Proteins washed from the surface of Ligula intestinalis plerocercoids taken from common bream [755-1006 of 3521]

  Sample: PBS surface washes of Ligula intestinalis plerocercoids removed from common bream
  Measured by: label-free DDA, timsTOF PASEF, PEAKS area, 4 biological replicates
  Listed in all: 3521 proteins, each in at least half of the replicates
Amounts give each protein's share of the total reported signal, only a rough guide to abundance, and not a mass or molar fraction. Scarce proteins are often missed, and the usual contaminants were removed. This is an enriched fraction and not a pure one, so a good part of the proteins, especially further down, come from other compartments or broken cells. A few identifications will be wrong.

rank,gene_name,name,matched_species,amount (%)
755,DILT_LOCUS1317,60S ribosomal protein L27,Dibothriocephalus latus,0.023
756,TR102925,40S ribosomal protein S24,Schistocephalus solidus,0.023
757,R3I93_002041,V-type proton ATPase proteolipid subunit,Phoxinus phoxinus,0.023
758,I6SCE1,T-complex protein 1 subunit delta,Spirometra erinaceieuropaei,0.023
759,DILT_LOCUS5981,Uncharacterized protein,Dibothriocephalus latus,0.023
760,K7XJJ4,Proliferation-associated protein 2G4,Spirometra erinaceieuropaei,0.023
761,R3I93_010543,"Phosphoenolpyruvate carboxykinase, cytosolic",Phoxinus phoxinus,0.023
762,DILT_LOCUS7152,Uncharacterized protein,Dibothriocephalus latus,0.023
763,DILT_LOCUS4728,Glycogen [starch] synthase,Dibothriocephalus latus,0.023
764,R3I93_015837,Calnexin,Phoxinus phoxinus,0.023
765,ACTZ,Alpha-centractin,Schistocephalus solidus,0.023
766,PSA5,Proteasome subunit alpha type,Schistocephalus solidus,0.023
767,PSA6,Proteasome subunit alpha type-6,Schistocephalus solidus,0.023
768,DILT_LOCUS18589,Uncharacterized protein,Dibothriocephalus latus,0.023
769,R3I93_017095,Tropomyosin alpha-4 chain,Phoxinus phoxinus,0.023
770,DILT_LOCUS5894,ADF-H domain-containing protein,Dibothriocephalus latus,0.023
771,R3I93_000877,PDZ domain-containing protein,Phoxinus phoxinus,0.023
772,SSLN_LOCUS16028,40S ribosomal protein S24,Schistocephalus solidus,0.023
773,R3I93_000972,"ZRAB1B, member RAS oncogene family a",Phoxinus phoxinus,0.023
774,A0A915ETH9,Elongation factor 1-gamma,Echinococcus canadensis,0.023
775,DILT_LOCUS6953,60S ribosomal protein L21,Dibothriocephalus latus,0.023
776,R3I93_004686,Transgelin,Phoxinus phoxinus,0.022
777,DILT_LOCUS10284,"Actin, cytoplasmic",Dibothriocephalus latus,0.022
778,R3I93_012794,Pterin-4-alpha-carbinolamine dehydratase,Phoxinus phoxinus,0.022
779,R3I93_010776,Protein transport protein SEC23,Phoxinus phoxinus,0.022
780,R3I93_005288,"ATP synthase subunit O, mitochondrial",Phoxinus phoxinus,0.022
781,R3I93_015888,palmitoyl-protein hydrolase,Phoxinus phoxinus,0.022
782,SSLN_LOCUS8309,Hsp90 chaperone protein kinase-targeting subunit,Schistocephalus solidus,0.022
783,DILT_LOCUS16233,J domain-containing protein,Dibothriocephalus latus,0.022
784,DILT_LOCUS10212,Myosin motor domain-containing protein,Dibothriocephalus latus,0.022
785,EGR_03118,40S ribosomal protein S14,Echinococcus granulosus,0.022
786,ADT3,ADP/ATP translocase,Schistocephalus solidus,0.022
787,DILT_LOCUS3560,GST N-terminal domain-containing protein,Dibothriocephalus latus,0.022
788,CO2,Cytochrome c oxidase subunit 2,Leucaspius delineatus,0.022
789,SSLN_LOCUS9876,LIM zinc-binding domain-containing protein,Schistocephalus solidus,0.022
790,DILT_LOCUS3053,Large ribosomal subunit protein uL6,Dibothriocephalus latus,0.022
791,R3I93_004496,Eukaryotic translation initiation factor 4H,Phoxinus phoxinus,0.022
792,COX2,Cytochrome c oxidase subunit 2,Phoxinus ujmonensis,0.022
793,SSLN_LOCUS6397,Calmodulin-lysine N-methyltransferase,Schistocephalus solidus,0.022
794,RL7A,60S ribosomal protein L7a,Schistocephalus solidus,0.022
795,DILT_LOCUS7289,Annexin,Dibothriocephalus latus,0.022
796,R3I93_008582,EF-hand domain-containing protein,Phoxinus phoxinus,0.022
797,R3I93_022032,Uncharacterized protein,Phoxinus phoxinus,0.021
798,R3I93_019645,phenylalanine 4-monooxygenase,Phoxinus phoxinus,0.021
799,TR137698,EF-hand domain-containing protein,Schistocephalus solidus,0.021
800,ARPC3,Actin-related protein 2/3 complex subunit 3,Schistocephalus solidus,0.021
801,UBP14,Ubiquitin carboxyl-terminal hydrolase 14,Schistocephalus solidus,0.021
802,DILT_LOCUS16914,Immunoglobulin I-set domain-containing protein,Dibothriocephalus latus,0.021
803,DILT_LOCUS14519,Uncharacterized protein,Dibothriocephalus latus,0.021
804,R3I93_015932,Digestive cysteine proteinase 2-like,Phoxinus phoxinus,0.021
805,DILT_LOCUS10192,Uncharacterized protein,Dibothriocephalus latus,0.021
806,DPYS,dihydropyrimidinase,Schistocephalus solidus,0.021
807,UB2V2,Ubiquitin-conjugating enzyme E2 variant 2,Schistocephalus solidus,0.021
808,DILT_LOCUS1149,Fibronectin type-III domain-containing protein,Dibothriocephalus latus,0.021
809,SSLN_LOCUS7081,Small ribosomal subunit protein eS1,Schistocephalus solidus,0.021
810,R3I93_000888,Ferritin,Phoxinus phoxinus,0.021
811,RS11,40S ribosomal protein S11,Schistocephalus solidus,0.021
812,R3I93_009178,Tyrosine-protein phosphatase non-receptor type,Phoxinus phoxinus,0.021
813,MTAP,S-methyl-5'-thioadenosine phosphorylase,Phoxinus phoxinus,0.021
814,A0A1L6YZP8,glutathione transferase,Rutilus kutum,0.021
815,DILT_LOCUS16656,Small ribosomal subunit protein uS15,Dibothriocephalus latus,0.021
816,MCOS_LOCUS4044,Actin,Mesocestoides corti,0.021
817,K7X6X0,Pyrroline-5-carboxylate reductase,Spirometra erinaceieuropaei,0.021
818,R3I93_000218,14-3-3 domain-containing protein,Phoxinus phoxinus,0.021
819,R3I93_002435,Phospholipase B-like,Phoxinus phoxinus,0.021
820,FSCN2,Fascin-2,Schistocephalus solidus,0.021
821,CPTP,Ceramide-1-phosphate transfer protein,Schistocephalus solidus,0.021
822,R3I93_001576,Globin domain-containing protein,Phoxinus phoxinus,0.021
823,DILT_LOCUS1672,Uncharacterized protein,Dibothriocephalus latus,0.02
824,TR92328,Troponin T,Schistocephalus solidus,0.02
825,R3I93_015502,Septin,Phoxinus phoxinus,0.02
826,R3I93_006510,Tubulin alpha chain,Phoxinus phoxinus,0.02
827,R3I93_008981,Apolipoprotein A-IV,Phoxinus phoxinus,0.02
828,R3I93_012192,GOLD domain-containing protein,Phoxinus phoxinus,0.02
829,DILT_LOCUS883,peptide-methionine (S)-S-oxide reductase,Dibothriocephalus latus,0.02
830,DILT_LOCUS14757,Hsp90 chaperone protein kinase-targeting subunit,Dibothriocephalus latus,0.02
831,HDID_LOCUS9648,Ribosomal_S17_N domain-containing protein,Hymenolepis diminuta,0.02
832,SSLN_LOCUS18825,Tubulin beta chain,Schistocephalus solidus,0.02
833,R3I93_001578,Globin domain-containing protein,Phoxinus phoxinus,0.02
834,R3I93_020974,Beta-centractin,Phoxinus phoxinus,0.02
835,R3I93_019553,TATA-binding protein interacting (TIP20) domain-containing protein,Phoxinus phoxinus,0.02
836,TTAC_LOCUS6971,Coronin,Hydatigena taeniaeformis,0.02
837,ANXA4,Annexin,Schistocephalus solidus,0.02
838,DILT_LOCUS3289,Annexin,Dibothriocephalus latus,0.02
839,DILT_LOCUS9711,Ubiquitin carboxyl-terminal hydrolase,Dibothriocephalus latus,0.02
840,R3I93_012436,Uncharacterized protein,Phoxinus phoxinus,0.02
841,RL27,60S ribosomal protein L27,Schistocephalus solidus,0.02
842,R3I93_002870,Non-histone chromosomal protein HMG-14A,Phoxinus phoxinus,0.02
843,R3I93_019592,26S proteasome regulatory subunit 7,Phoxinus phoxinus,0.02
844,DILT_LOCUS2699,Myosin tail domain-containing protein,Dibothriocephalus latus,0.02
845,TR160989,Large ribosomal subunit protein uL4 C-terminal domain-containing protein,Schistocephalus solidus,0.02
846,R3I93_018230,Thioredoxin domain-containing protein,Phoxinus phoxinus,0.02
847,CAP1,Adenylyl cyclase-associated protein 1,Schistocephalus solidus,0.02
848,ldha,L-lactate dehydrogenase,Squalius carolitertii,0.02
849,NNRE,NAD(P)H-hydrate epimerase,Schistocephalus solidus,0.019
850,HNAJ_LOCUS7224,"phosphogluconate dehydrogenase (NADP(+)-dependent, decarboxylating)",Rodentolepis nana,0.019
851,DILT_LOCUS14089,Kelch repeat protein,Dibothriocephalus latus,0.019
852,DILT_LOCUS4298,Ig-like domain-containing protein,Dibothriocephalus latus,0.019
853,DILT_LOCUS4236,glutathione transferase,Dibothriocephalus latus,0.019
854,R3I93_000891,Large ribosomal subunit protein P2,Phoxinus phoxinus,0.019
855,DILT_LOCUS17208,Glycogen debranching enzyme glucanotransferase domain-containing protein,Dibothriocephalus latus,0.019
856,R3I93_001569,Peptidase A1 domain-containing protein,Phoxinus phoxinus,0.019
857,EGR_11159,L-lactate dehydrogenase,Echinococcus granulosus,0.019
858,TR90462,Uncharacterized protein,Schistocephalus solidus,0.019
859,R3I93_006060,BTB domain-containing protein,Phoxinus phoxinus,0.019
860,R3I93_008472,Uncharacterized protein,Phoxinus phoxinus,0.019
861,R3I93_003094,UDP-N-acetylhexosamine pyrophosphorylase-like protein 1,Phoxinus phoxinus,0.019
862,stip1,STIP1,Squalius carolitertii,0.019
863,R3I93_020495,MPN domain-containing protein,Phoxinus phoxinus,0.019
864,R3I93_021032,Uncharacterized protein,Phoxinus phoxinus,0.019
865,DILT_LOCUS15557,Aldehyde dehydrogenase domain-containing protein,Dibothriocephalus latus,0.019
866,DILT_LOCUS4259,Uncharacterized protein,Dibothriocephalus latus,0.019
867,R3I93_005647,NTR domain-containing protein,Phoxinus phoxinus,0.019
868,DILT_LOCUS212,40S ribosomal protein S8,Dibothriocephalus latus,0.019
869,RS9,Small ribosomal subunit protein uS4,Schistocephalus solidus,0.019
870,R3I93_001659,Actin-related protein 2/3 complex subunit,Phoxinus phoxinus,0.019
871,R3I93_005652,Complement C3,Phoxinus phoxinus,0.018
872,DILT_LOCUS15497,Proteasome subunit beta,Dibothriocephalus latus,0.018
873,HDID_LOCUS2609,thioredoxin-dependent peroxiredoxin,Hymenolepis diminuta,0.018
874,R3I93_003355,"Fructose-1,6-bisphosphatase isozyme 2",Phoxinus phoxinus,0.018
875,R3I93_005291,Large ribosomal subunit protein uL2,Phoxinus phoxinus,0.018
876,R3I93_018359,CCHC-type domain-containing protein,Phoxinus phoxinus,0.018
877,R3I93_006201,Fibrinogen C-terminal domain-containing protein,Phoxinus phoxinus,0.018
878,R3I93_013102,K Homology domain-containing protein,Phoxinus phoxinus,0.018
879,DILT_LOCUS18717,cystathionine gamma-lyase,Dibothriocephalus latus,0.018
880,R3I93_002044,Nucleoside diphosphate kinase,Phoxinus phoxinus,0.018
881,SSLN_LOCUS637,NAC-A/B domain-containing protein,Schistocephalus solidus,0.018
882,R3I93_003665,AP complex subunit beta,Phoxinus phoxinus,0.018
883,SSLN_LOCUS482,SAP domain-containing protein,Schistocephalus solidus,0.018
884,KAPCA,cAMP-dependent protein kinase,Schistocephalus solidus,0.018
885,R3I93_007258,V-type proton ATPase subunit H,Phoxinus phoxinus,0.018
886,R3I93_006522,TOG domain-containing protein,Phoxinus phoxinus,0.018
887,R3I93_007081,Septin-type G domain-containing protein,Phoxinus phoxinus,0.018
888,R3I93_012210,Ras-related protein Rab-10,Phoxinus phoxinus,0.018
889,A0A915EVZ3,Small ribosomal subunit protein uS13,Echinococcus canadensis,0.018
890,R3I93_011222,enoyl-CoA hydratase,Phoxinus phoxinus,0.018
891,R3I93_002309,Uncharacterized protein,Phoxinus phoxinus,0.018
892,DILT_LOCUS7571,Serpin domain-containing protein,Dibothriocephalus latus,0.018
893,R3I93_018798,Rab GDP dissociation inhibitor,Phoxinus phoxinus,0.018
894,SQH,Myosin regulatory light chain sqh,Schistocephalus solidus,0.018
895,HNAJ_LOCUS1852,Small ribosomal subunit protein uS5,Rodentolepis nana,0.018
896,DILT_LOCUS7627,Purine nucleoside phosphorylase,Dibothriocephalus latus,0.018
897,ARF1,ADP-ribosylation factor,Schistocephalus solidus,0.018
898,DILT_LOCUS6481,IMP dehydrogenase/GMP reductase domain-containing protein,Dibothriocephalus latus,0.018
899,EXC4,Chloride intracellular channel exc-4,Schistocephalus solidus,0.018
900,R3I93_006932,MHD domain-containing protein,Phoxinus phoxinus,0.018
901,RS10,40S ribosomal protein S10,Schistocephalus solidus,0.018
902,R3I93_005808,3-hydroxyacyl-CoA dehydrogenase,Phoxinus phoxinus,0.018
903,R3I93_004898,Follistatin-related protein 1,Phoxinus phoxinus,0.018
904,DILT_LOCUS15815,Uncharacterized protein,Dibothriocephalus latus,0.017
905,SSLN_LOCUS5025,Large ribosomal subunit protein uL6,Schistocephalus solidus,0.017
906,R3I93_010817,Proteasome subunit alpha type,Phoxinus phoxinus,0.017
907,PSMD1,26S proteasome non-ATPase regulatory subunit 1,Schistocephalus solidus,0.017
908,R3I93_015063,small monomeric GTPase,Phoxinus phoxinus,0.017
909,IF6,Eukaryotic translation initiation factor 6,Schistocephalus solidus,0.017
910,HNAJ_LOCUS9236,40S ribosomal protein S14,Rodentolepis nana,0.017
911,SSLN_LOCUS9487,Cupin domain,Schistocephalus solidus,0.017
912,B2M,Beta-2-microglobulin,Pimephales promelas,0.017
913,R3I93_014275,RRM domain-containing protein,Phoxinus phoxinus,0.017
914,SSLN_LOCUS20042,60S ribosomal protein L27,Schistocephalus solidus,0.017
915,RL10,60S ribosomal protein L10,Schistocephalus solidus,0.017
916,DILT_LOCUS9353,Small ribosomal subunit protein uS13,Dibothriocephalus latus,0.017
917,DILT_LOCUS14153,Peptidase A1 domain-containing protein,Dibothriocephalus latus,0.017
918,R3I93_001995,Mitogen-activated protein kinase,Phoxinus phoxinus,0.017
919,R3I93_010234,urocanate hydratase,Phoxinus phoxinus,0.017
920,R3I93_009347,AAA+ ATPase domain-containing protein,Phoxinus phoxinus,0.017
921,R3I93_009693,Ubiquitin-ribosomal protein eS31 fusion protein,Phoxinus phoxinus,0.017
922,DILT_LOCUS4114,Ras-related protein Rab-2A,Dibothriocephalus latus,0.017
923,R3I93_021079,HMG box domain-containing protein,Phoxinus phoxinus,0.017
924,R3I93_007165,glycogenin glucosyltransferase,Phoxinus phoxinus,0.017
925,TR87060,Ig-like domain-containing protein,Schistocephalus solidus,0.017
926,A0A5K3F528,Calmodulin,Mesocestoides corti,0.017
927,TTAC_LOCUS5015,glycogenin glucosyltransferase,Hydatigena taeniaeformis,0.017
928,R3I93_012884,"Glutamate dehydrogenase 1, mitochondrial",Phoxinus phoxinus,0.017
929,DILT_LOCUS10245,Phosphatidylinositol transfer protein N-terminal domain-containing protein,Dibothriocephalus latus,0.017
930,DILT_LOCUS13392,Thioredoxin,Dibothriocephalus latus,0.017
931,SSLN_LOCUS15152,NAD(P)H-hydrate epimerase,Schistocephalus solidus,0.017
932,R3I93_015991,DZF domain-containing protein,Phoxinus phoxinus,0.017
933,R3I93_014122,Drebrin-like protein,Phoxinus phoxinus,0.017
934,SSLN_LOCUS4902,Calpain catalytic domain-containing protein,Schistocephalus solidus,0.017
935,DILT_LOCUS18427,Arp2/3 complex 41 kDa subunit,Dibothriocephalus latus,0.017
936,R3I93_018784,EGF-like domain-containing protein,Phoxinus phoxinus,0.017
937,R3I93_018276,Catechol-O-methyltransferase domain containing 1,Phoxinus phoxinus,0.017
938,TR167059,Lethal giant larvae homologue 2 domain-containing protein,Schistocephalus solidus,0.017
939,DILT_LOCUS12655,Adenylate kinase active site lid domain-containing protein,Dibothriocephalus latus,0.017
940,DILT_LOCUS13687,40S ribosomal protein S19,Dibothriocephalus latus,0.017
941,R3I93_020589,Uricase,Phoxinus phoxinus,0.016
942,SSLN_LOCUS7123,T-complex protein 1 subunit eta,Schistocephalus solidus,0.016
943,CAZA2,F-actin-capping protein subunit alpha,Schistocephalus solidus,0.016
944,TR145228,Kinesin light chain,Schistocephalus solidus,0.016
945,DILT_LOCUS14977,Uncharacterized protein,Dibothriocephalus latus,0.016
946,A0A5K3F6H2,60S ribosomal protein L7,Mesocestoides corti,0.016
947,DILT_LOCUS13096,LIM zinc-binding domain-containing protein,Dibothriocephalus latus,0.016
948,DILT_LOCUS15286,Myosin motor domain-containing protein,Dibothriocephalus latus,0.016
949,SODC,Superoxide dismutase,Schistocephalus solidus,0.016
950,EGR_08694,Small ribosomal subunit protein uS5,Echinococcus granulosus,0.016
951,DILT_LOCUS17934,Uncharacterized protein,Dibothriocephalus latus,0.016
952,R3I93_019333,Nucleosome assembly protein 1-like 1,Phoxinus phoxinus,0.016
953,MCOS_LOCUS5914,Small ribosomal subunit protein uS4,Mesocestoides corti,0.016
954,DILT_LOCUS52,Small monomeric GTPase,Dibothriocephalus latus,0.016
955,DILT_LOCUS14840,HMG box domain-containing protein,Dibothriocephalus latus,0.016
956,R3I93_006618,LRRCT domain-containing protein,Phoxinus phoxinus,0.016
957,TASK_LOCUS5283,Small ribosomal subunit protein uS15,Taenia asiatica,0.016
958,DILT_LOCUS10920,Trematode PH-like domain-containing protein,Dibothriocephalus latus,0.016
959,R3I93_006753,Ubiquitin carboxyl-terminal hydrolase,Phoxinus phoxinus,0.016
960,R3I93_009471,Polyadenylate-binding protein,Phoxinus phoxinus,0.016
961,COII,Cytochrome c oxidase subunit 2,Rhinichthys atratulus,0.016
962,B2BP34,Ferritin,Pimephales promelas,0.016
963,RS20,Small ribosomal subunit protein uS10,Schistocephalus solidus,0.016
964,EIF3I,Eukaryotic translation initiation factor 3 subunit I,Phoxinus phoxinus,0.016
965,EGR_01085,GDP-L-fucose synthase,Echinococcus granulosus,0.016
966,RS19,40S ribosomal protein S19,Schistocephalus solidus,0.016
967,DYN1,dynamin GTPase,Schistocephalus solidus,0.016
968,CORO6,Coronin,Schistocephalus solidus,0.016
969,R3I93_007940,Cathepsin H,Phoxinus phoxinus,0.016
970,TTAC_LOCUS7268,60S ribosomal protein L7,Hydatigena taeniaeformis,0.016
971,R3I93_003350,threonine--tRNA ligase,Phoxinus phoxinus,0.016
972,R3I93_015234,Small ribosomal subunit protein RACK1,Phoxinus phoxinus,0.016
973,SSLN_LOCUS6902,Troponin I,Schistocephalus solidus,0.016
974,R3I93_004277,EF-hand domain-containing protein,Phoxinus phoxinus,0.016
975,DILT_LOCUS14363,alpha-L-fucosidase,Dibothriocephalus latus,0.015
976,DILT_LOCUS9431,EF-hand domain-containing protein,Dibothriocephalus latus,0.015
977,DPYL2,Dihydropyrimidinase-related protein 2,Schistocephalus solidus,0.015
978,PSB6,proteasome endopeptidase complex,Schistocephalus solidus,0.015
979,TR90729,Calponin-homology (CH) domain-containing protein,Schistocephalus solidus,0.015
980,DILT_LOCUS16936,Guanylate kinase-like domain-containing protein,Dibothriocephalus latus,0.015
981,R3I93_009175,Uncharacterized protein,Phoxinus phoxinus,0.015
982,DILT_LOCUS10645,tRNA-binding domain-containing protein,Dibothriocephalus latus,0.015
983,R3I93_002634,Osteoclast-stimulating factor 1,Phoxinus phoxinus,0.015
984,R3I93_009608,Endoplasmic reticulum resident protein 27,Phoxinus phoxinus,0.015
985,R3I93_010715,Alpha-L-fucosidase,Phoxinus phoxinus,0.015
986,IMPDH,Inosine-5'-monophosphate dehydrogenase,Phoxinus phoxinus,0.015
987,DILT_LOCUS19942,Uncharacterized protein,Dibothriocephalus latus,0.015
988,DILT_LOCUS13100,S-formylglutathione hydrolase,Dibothriocephalus latus,0.015
989,IF4A,RNA helicase,Schistocephalus solidus,0.015
990,R3I93_011557,"GDP-mannose 4,6-dehydratase",Phoxinus phoxinus,0.015
991,R3I93_006333,Intelectin,Phoxinus phoxinus,0.015
992,R3I93_006622,Peroxiredoxin-6,Phoxinus phoxinus,0.015
993,R3I93_018630,Translocon-associated protein subunit delta,Phoxinus phoxinus,0.015
994,R3I93_017760,Sushi domain-containing protein,Phoxinus phoxinus,0.015
995,R3I93_001869,Ferritin,Phoxinus phoxinus,0.015
996,R3I93_011322,NPC intracellular cholesterol transporter 2,Phoxinus phoxinus,0.015
997,DILT_LOCUS15541,NAD-dependent epimerase/dehydratase domain-containing protein,Dibothriocephalus latus,0.015
998,DILT_LOCUS13443,Large ribosomal subunit protein eL24,Dibothriocephalus latus,0.015
999,SSLN_LOCUS13216,EF-hand domain-containing protein,Schistocephalus solidus,0.015
1000,R3I93_001785,Ig-like domain-containing protein,Phoxinus phoxinus,0.015
1001,I6TH39,Ribosomal protein L15,Spirometra erinaceieuropaei,0.015
1002,R3I93_014248,PITH domain-containing protein,Phoxinus phoxinus,0.015
1003,EIF3C,Eukaryotic translation initiation factor 3 subunit C,Phoxinus phoxinus,0.015
1004,R3I93_020111,protein deglycase,Phoxinus phoxinus,0.015
1005,R3I93_005917,Dehydrogenase/reductase SDR family member 6,Phoxinus phoxinus,0.015
1006,R3I93_015647,RRM domain-containing protein,Phoxinus phoxinus,0.015